Homo sapiens Pre-mRNA-processing-splicing factor 8 (PRPF8) [Q6P2Q9] (entries 1 to 272 of 1091)

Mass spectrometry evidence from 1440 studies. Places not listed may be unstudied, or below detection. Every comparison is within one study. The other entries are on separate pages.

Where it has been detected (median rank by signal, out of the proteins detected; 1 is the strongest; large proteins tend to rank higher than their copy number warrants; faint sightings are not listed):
iPSC-derived neuronal cells: rank 17 of 7600 (1 study)
cervical squamous cell carcinoma cells: rank 18 of 6300 (1 study)
SNU-C5 cells (Homo sapiens with Escherichia coli): rank 28 of 9100 (1 study)
SNU-C5 cells: rank 29 of 8000 (1 study)
urothelial tumoroids: rank 22 of 3800 (1 study)
OCI-Ly1 cells: rank 32 of 7900 (1 study)
fibroblasts (Homo sapiens with Human betaherpesvirus 5): rank 30 of 6900 (1 study)
TEX cells: rank 34 of 6800 (1 study)
D283 Med cells: rank 42 of 9600 (1 study)
MDA-MB-231-LM2 cells: rank 35 of 5600 (1 study)
NCI-H1568 cells: rank 41 of 7200 (1 study)
1BR3-hTERT cells: rank 42 of 7400 (1 study)
KBM-7 cells: rank 45 of 7500 (1 study)
urothelial tumor cells: rank 32 of 3700 (1 study)
NALM-6 cells: rank 49 of 8100 (1 study)
MEL202 R625G-DEG cells: rank 49 of 7900 (1 study)
MCF7 and T47D cells: rank 48 of 7400 (1 study)
acute myeloid leukemia cells: rank 37 of 4300 (1 study)
Hep3B2.1-7 cells: rank 47 of 6600 (1 study)
T2 cells: rank 40 of 4700 (1 study)
ovarian clear cell carcinoma cells: rank 46 of 6100 (1 study)
GSC456 glioblastoma stem cells: rank 52 of 7000 (1 study)
iPSC-derived neural cells: rank 58 of 8300 (1 study)
NCI-H929 cells: rank 63 of 8500 (1 study)
embryoid bodies: rank 59 of 7200 (1 study)
JJN-3 cells: rank 64 of 8400 (1 study)
lymphoblastoid cells: rank 42 of 3600 (2 studies, 27 to 57)
RD cells (Homo sapiens with Enterovirus A71): rank 36 of 2600 (1 study)
iPS cells: rank 41 of 3400 (5 studies, 24 to 800)
osteosarcoma cells: rank 60 of 7100 (1 study)
LM2 cells: rank 64 of 7400 (1 study)
embryonic stem cells: rank 63 of 7100 (6 studies, 32 to 1300)
C-28/I2 cells: rank 48 of 3800 (1 study)
A549 cells (Homo sapiens with Human adenovirus C serotype 5): rank 62 of 5600 (1 study)
HaCaT cells (Homo sapiens with Human alphaherpesvirus 1): rank 63 of 5800 (1 study)
stem cell-derived cerebral organoids: rank 63 of 5600 (1 study)
testis: rank 64 of 5700 (1 study)
Huh7 cells (Homo sapiens with MERS coronavirus): rank 72 of 6900 (1 study)
A549-hACE2 cells: rank 73 of 6700 (1 study)
KYSE-270 cells: rank 82 of 8300 (1 study)
bladder cancer cell lines: rank 65 of 4900 (1 study)
SNU-423 cells: rank 76 of 6600 (1 study)
A549-hACE2 cells (Homo sapiens with Severe acute respiratory syndrome coronavirus 2): rank 78 of 6700 (1 study)
SF188 cells: rank 51 of 2800 (1 study)
A549 cells (Homo sapiens with Simian adenovirus Y25 with Severe acute respiratory syndrome coronavirus 2): rank 79 of 6400 (1 study)
VM-Cub-1 cells: rank 49 of 2400 (1 study)
cancer cell lines: rank 84 of 6900 (2 studies, 38 to 130)
Ewing sarcoma xenograft tumors (Homo sapiens with Mus musculus): rank 76 of 5600 (1 study)
giant cell tumor of bone cells: rank 88 of 7000 (1 study)
SW480 and SW620 cells: rank 66 of 3700 (1 study)
GP2d cells: rank 88 of 6200 (1 study)
RC-K8 cells: rank 100 of 7800 (1 study)
naive pluripotent stem cells: rank 75 of 4300 (1 study)
Huh7 cells (Homo sapiens with SARS coronavirus): rank 92 of 6500 (1 study)
N/TERT-1 keratinocytes: rank 95 of 6900 (1 study)
UM-UC-3 cells: rank 79 of 4100 (2 studies, 39 to 120)
RH36 cells: rank 81 of 4300 (1 study)
HFFF-TERT fibroblasts (Homo sapiens with Human betaherpesvirus 5): rank 100 of 7000 (2 studies, 58 to 150)
K029A cells: rank 100 of 6600 (1 study)
MOLT-4 cells: rank 98 of 5600 (2 studies, 68 to 130)
SU.86.86 cells: rank 120 of 7900 (1 study)
TIG-3 cells: rank 110 of 6700 (1 study)
MDA-MB-468 cells: rank 99 of 5600 (5 studies, 32 to 520)
cultured cancer cells: rank 120 of 8300 (1 study)
proximal tubular epithelial cells: rank 110 of 6400 (1 study)
HBLAK cells: rank 66 of 2400 (1 study)
WaGa cells (Homo sapiens with Merkel cell polyomavirus): rank 90 of 4200 (1 study)
fibroblasts (Homo sapiens with Murine respirovirus): rank 120 of 7300 (1 study)
MKL-1 cells (Homo sapiens with Merkel cell polyomavirus): rank 92 of 3900 (1 study)
KM12L4a cells: rank 110 of 5600 (1 study)
LS180 cells: rank 160 of 11000 (1 study)
HFFF-TERT fibroblasts: rank 130 of 6900 (2 studies, 120 to 130)
peripheral blood leukemia cells: rank 120 of 5600 (3 studies, 120 to 160)
retinal pigment epithelium: rank 130 of 7100 (1 study)
peripheral blood AML blasts: rank 120 of 5500 (1 study)
urothelial cells: rank 140 of 7500 (1 study)
pleura: rank 120 of 5500 (1 study)
iPSC-derived retinal pigment epithelium: rank 140 of 7600 (1 study)
THP-1 macrophages (Homo sapiens with Vaccinia virus): rank 130 of 7200 (1 study)
HCCLM3 cells: rank 120 of 5800 (1 study)
293T cells (Homo sapiens with Severe acute respiratory syndrome coronavirus 2): rank 140 of 7600 (1 study)
OMM2.3 cells: rank 91 of 3300 (1 study)
HFFF2 cells (Homo sapiens with Human betaherpesvirus 5): rank 130 of 6800 (1 study)
urothelial cells (Homo sapiens with BK polyomavirus): rank 140 of 7500 (1 study)
low-grade serous ovarian cancer cells: rank 94 of 3400 (1 study)
MRC-5 cells (Homo sapiens with Simian adenovirus Y25 with Severe acute respiratory syndrome coronavirus 2): rank 120 of 5900 (1 study)
HFFF-TERT fibroblasts (Homo sapiens with Vaccinia virus): rank 140 of 6900 (2 studies, 120 to 150)
craniopharyngioma: rank 99 of 3600 (1 study)
renal proximal tubular epithelial cells (Homo sapiens with BK polyomavirus): rank 140 of 7500 (1 study)
A673 cells: rank 130 of 5900 (2 studies, 47 to 210)
iPSC-derived cardiac cells: rank 140 of 6800 (1 study)
U1 cells (Homo sapiens with Human immunodeficiency virus 1): rank 140 of 6400 (1 study)
HSMM-C3 cells: rank 110 of 4100 (1 study)
renal proximal tubular epithelial cells: rank 160 of 7500 (1 study)
HLE-B3 cells: rank 120 of 4600 (1 study)
SUIT-2.028 cells: rank 75 of 1700 (1 study)
osteoblasts: rank 150 of 7100 (1 study)
fibroblasts (Homo sapiens with human cytomegalovirus): rank 150 of 6600 (1 study)
mesangial cells: rank 150 of 6800 (1 study)
MCF7-TR cells: rank 100 of 3100 (1 study)
BT-549 cells: rank 140 of 5900 (4 studies, 57 to 820)
COR-L24 cells: rank 170 of 8500 (1 study)
CD4+CCR6+ T cells: rank 130 of 5000 (1 study)
peripheral blood mononuclear cells: rank 150 of 5900 (5 studies, 59 to 1900)
TT cells: rank 180 of 8100 (1 study)
LS1034 cells: rank 170 of 7900 (1 study)
Patu-T cells: rank 100 of 2800 (1 study)
GAMG cells: rank 160 of 7000 (2 studies, 120 to 210)
HFFF-TERT fibroblasts (Homo sapiens with human cytomegalovirus): rank 150 of 5800 (1 study)
LNCaP-abl cells: rank 86 of 1900 (1 study)
Flp-In T-REx 293 cells: rank 180 of 8300 (1 study)
1321N1 cells: rank 210 of 11000 (1 study)
PeTa cells: rank 120 of 3700 (1 study)
293T cells: rank 150 of 5400 (2 studies, 140 to 170)
breast cell lines: rank 100 of 2300 (1 study)
JeKo-1 cells: rank 160 of 5500 (1 study)
SW1990 cells: rank 180 of 7000 (1 study)
pericytes: rank 170 of 6500 (1 study)
Burkitt lymphoma tumor: rank 150 of 4900 (1 study)
B-ALL cells: rank 93 of 1800 (1 study)
SIG-M5 cells: rank 170 of 5800 (1 study)
mammary xenograft tumor (Homo sapiens with Mus musculus): rank 200 of 8100 (1 study)
SaOS-2 cells: rank 190 of 7000 (1 study)
Caco-2 cells (Homo sapiens with Severe acute respiratory syndrome coronavirus 2): rank 160 of 5100 (4 studies, 84 to 350)
OVCAR-8 cells: rank 180 of 6000 (3 studies, 120 to 600)
CD34+ bone marrow cells: rank 150 of 4100 (1 study)
naive T cells: rank 170 of 5400 (1 study)
451Lu cells: rank 150 of 4000 (1 study)
SW1710 cells: rank 120 of 2500 (1 study)
Hs 578T cells: rank 180 of 5600 (2 studies, 140 to 220)
HepAD38 cells: rank 160 of 4400 (1 study)
pancreatic neuroendocrine neoplasm: rank 200 of 7000 (1 study)
EOL-1 cells: rank 190 of 5900 (1 study)
A549 cells (Homo sapiens with Influenza B virus): rank 180 of 5300 (1 study)
RKO cells: rank 180 of 5200 (9 studies, middle half 150 to 300)
PNT1A cells: rank 180 of 5300 (1 study)
ML-2 cells: rank 190 of 5800 (1 study)
thymus: rank 140 of 3100 (1 study)
RS4;11 cells: rank 190 of 5800 (1 study)
kidney tubular epithelial cells: rank 250 of 9200 (1 study)
cortical organoids: rank 180 of 4800 (5 studies, 32 to 490)
U2OS cells: rank 180 of 4800 (20 studies, middle half 86 to 790)
astrocytes (Homo sapiens with Human immunodeficiency virus 1 with Severe acute respiratory syndrome coronavirus 2): rank 200 of 5600 (1 study)
glioblastoma stem cells: rank 140 of 2900 (2 studies, 85 to 200)
A549 cells (Homo sapiens with Influenza A virus): rank 220 of 7100 (4 studies, 170 to 1100)
HFFF2 cells: rank 220 of 6700 (1 study)
A549-ACE2 cells: rank 200 of 5700 (3 studies, 61 to 640)
OCI-AML5 cells: rank 200 of 5900 (1 study)
SCC13 cells: rank 180 of 4400 (1 study)
iPSC-derived cardioids: rank 190 of 4600 (1 study)
gastric cancer cell lines: rank 240 of 7500 (1 study)
liver sinusoidal endothelial cells: rank 230 of 6800 (1 study)
MRC-5 cells: rank 200 of 4700 (2 studies, 150 to 240)
lentoid bodies: rank 270 of 8700 (1 study)
astrocytes (Homo sapiens with Severe acute respiratory syndrome coronavirus 2): rank 210 of 5600 (1 study)
MM6 cells: rank 220 of 5900 (1 study)
PLB-985 cells: rank 220 of 5900 (1 study)
UT-7 cells: rank 220 of 5900 (1 study)
iPSC-derived neural stem cells: rank 110 of 1500 (1 study)
PL-21 cells: rank 220 of 5700 (1 study)
A549-ACE2 cells (Homo sapiens with Severe acute respiratory syndrome coronavirus 2): rank 220 of 5700 (3 studies, 72 to 680)
CD34+ hematopoietic stem/progenitor cells: rank 250 of 7000 (1 study)
Expi293F cells: rank 170 of 3400 (1 study)
SW620 cells: rank 210 of 5000 (6 studies, 140 to 630)
Panc 10.05 cells: rank 220 of 5500 (1 study)
NB4 cells: rank 210 of 4900 (2 studies, 160 to 260)
SK-MEL-28 cells: rank 250 of 7000 (2 studies, 220 to 280)
SK-N-BE(2) cells (Homo sapiens with Human alphaherpesvirus 3): rank 220 of 5600 (1 study)
HPB-ALL cells: rank 170 of 3200 (1 study)
CHME3 cells: rank 180 of 3800 (1 study)
SET-2 cells: rank 230 of 5900 (1 study)
KG-1 cells: rank 240 of 6000 (1 study)
iPSC-derived astrocytes (Homo sapiens with JC polyomavirus): rank 270 of 7600 (1 study)
internal thoracic artery endothelial cells: rank 170 of 3000 (1 study)
tumor pericytes: rank 230 of 5600 (1 study)
Mono-Mac-6 cells: rank 240 of 6000 (1 study)
1411H cells: rank 140 of 2100 (1 study)
tumor: rank 250 of 6200 (1 study)
ME-1 cells: rank 240 of 5800 (1 study)
KG-1a cells: rank 250 of 6000 (1 study)
OCI-AML2 cells: rank 240 of 5200 (2 studies, 220 to 260)
iPSC-derived neural stem cells (Homo sapiens with Dengue virus): rank 130 of 1500 (1 study)
P12-ICHIKAWA cells: rank 190 of 3300 (1 study)
pancreatic stellate cells: rank 210 of 4200 (1 study)
SD-1 cells: rank 250 of 5700 (1 study)
memory T cells: rank 240 of 5500 (1 study)
peripheral blood leukocytes: rank 210 of 4100 (1 study)
HCT116 cells: rank 240 of 5100 (34 studies, middle half 140 to 430)
OV231 cells: rank 280 of 7200 (1 study)
pancreatic duct-like organoids: rank 240 of 5200 (2 studies, 230 to 250)
MDA-MB-435 cells: rank 150 of 2000 (1 study)
HEL92.1.7 cells: rank 260 of 5800 (1 study)
KM12 cells: rank 260 of 5500 (2 studies, 250 to 260)
iPSC-derived myoblasts: rank 260 of 5700 (1 study)
RPMI-8226 cells: rank 270 of 6200 (2 studies, 200 to 350)
U937 cells: rank 260 of 5400 (6 studies, 23 to 400)
OKF6/TERT1 cells: rank 230 of 4100 (1 study)
HEK293T cells (Homo sapiens with Severe acute respiratory syndrome coronavirus 2): rank 260 of 5200 (1 study)
Kasumi-1 cells: rank 240 of 4500 (3 studies, 200 to 520)
KMS-34 cells: rank 240 of 4700 (1 study)
THP-1 cells (Homo sapiens with Semliki Forest virus): rank 250 of 4900 (1 study)
OCI-AML3 cells: rank 240 of 4300 (3 studies, 190 to 440)
iPSC-derived neural stem cells (Homo sapiens with Zika virus): rank 140 of 1500 (1 study)
LUHMES cells: rank 250 of 4700 (2 studies, 74 to 430)
SeAx cells: rank 220 of 3500 (1 study)
LM3 cells: rank 270 of 5300 (1 study)
medulloblastoma: rank 330 of 7700 (2 studies, 230 to 420)
SKM-1 cells: rank 290 of 6000 (1 study)
induced regulatory T cells: rank 220 of 3500 (1 study)
pluripotent stem cell-derived neurons: rank 240 of 4100 (1 study)
LNCaP AI cells: rank 310 of 6700 (1 study)
SKOV3-IP1 cells: rank 300 of 6300 (1 study)
BeWo b30 cells: rank 240 of 4000 (1 study)
HPNE cells: rank 270 of 4900 (1 study)
CD4+ T cells: rank 280 of 5200 (4 studies, 200 to 800)
enteroids: rank 310 of 6300 (1 study)
OECM-1 cells: rank 320 of 6700 (1 study)
ovarian tumor: rank 330 of 7300 (3 studies, 300 to 1300)
iPSC-derived podocytes: rank 230 of 3400 (1 study)
myospheres: rank 190 of 2500 (1 study)
PEER cells: rank 230 of 3400 (1 study)
T-ALL cells: rank 270 of 4800 (2 studies, 170 to 370)
CCRF-CEM cells: rank 240 of 3600 (1 study)
A1847 cells: rank 260 of 4400 (1 study)
Ewing sarcoma cells: rank 340 of 7300 (1 study)
WM239A cells: rank 340 of 7200 (1 study)
T47D cells: rank 260 of 4300 (8 studies, middle half 180 to 1100)
HL-60 cells: rank 270 of 4600 (6 studies, 35 to 1100)
nasal epithelium ALI culture: rank 260 of 4300 (1 study)
HUVEC-CS cells: rank 310 of 5900 (1 study)
activated CD4+ T cells: rank 240 of 3400 (1 study)
low-density neutrophils: rank 230 of 3200 (1 study)
stem cell-derived cardiomyocyte aggregates: rank 260 of 4000 (1 study)
KARPAS-45 cells: rank 240 of 3400 (1 study)
dermal microvascular endothelial cells: rank 340 of 6700 (2 studies, 77 to 600)
VCaP cells: rank 330 of 6300 (2 studies, 100 to 550)
A-498 cells: rank 300 of 5300 (2 studies, 140 to 460)
MOLT-16 cells: rank 240 of 3400 (1 study)
T-REx-293 cells: rank 350 of 7100 (2 studies, 100 to 600)
conventional CD4+ T cells: rank 230 of 3000 (1 study)
HEK293T cells: rank 300 of 4900 (49 studies, middle half 150 to 510)
regulatory T cells: rank 240 of 3100 (1 study)
nasal epithelium ALI culture (Homo sapiens with Severe acute respiratory syndrome coronavirus 2): rank 280 of 4300 (1 study)
HFF-1 cells (Homo sapiens with Human betaherpesvirus 5): rank 310 of 5100 (1 study)
bone marrow mesenchymal stem cells: rank 320 of 5500 (2 studies, 77 to 570)
2102Ep cells: rank 240 of 3200 (1 study)
neural stem cell spheroids: rank 220 of 2600 (1 study)
monocytes (Homo sapiens with Zika virus): rank 240 of 2800 (1 study)
Huh7 cells (Homo sapiens with Severe acute respiratory syndrome coronavirus 2): rank 340 of 5900 (2 studies, 140 to 540)
A549 cells (Homo sapiens with Severe acute respiratory syndrome coronavirus 2): rank 280 of 4100 (4 studies, 110 to 680)
organotypic epidermis: rank 370 of 6700 (1 study)
pericytes (Homo sapiens with Human immunodeficiency virus 1 with Severe acute respiratory syndrome coronavirus 2): rank 360 of 6500 (1 study)
synovial membrane: rank 380 of 7000 (1 study)
N/TERT keratinocytes: rank 310 of 4700 (1 study)
HSB-2 cells: rank 260 of 3300 (1 study)
Merkel cell carcinoma xenograft tumor (Homo sapiens with Mus musculus): rank 480 of 11000 (1 study)
AC16 cells (Homo sapiens with Severe acute respiratory syndrome coronavirus 2): rank 310 of 4400 (1 study)
NB1 cells: rank 430 of 8300 (2 studies, 35 to 820)
valve interstitial cells: rank 410 of 7600 (1 study)
SiHa cells (Homo sapiens with Human papillomavirus type 16): rank 300 of 3900 (1 study)
SW1463 cells: rank 440 of 8600 (1 study)
iPSC-derived endothelial cells: rank 390 of 6700 (1 study)
H4 cells: rank 340 of 5100 (1 study)
endothelial cells: rank 250 of 2700 (2 studies, 50 to 440)
LOUCY cells: rank 290 of 3600 (1 study)
CD3+ T cells: rank 270 of 3100 (1 study)
medulloblastoma tumor: rank 440 of 8300 (1 study)
induced pluripotent stem cells: rank 400 of 7000 (20 studies, middle half 170 to 590)
BPH1 cells: rank 190 of 1600 (1 study)
HFE cells: rank 200 of 1700 (1 study)
PSN1 cells: rank 460 of 8900 (1 study)
placenta barrier model: rank 410 of 7000 (1 study)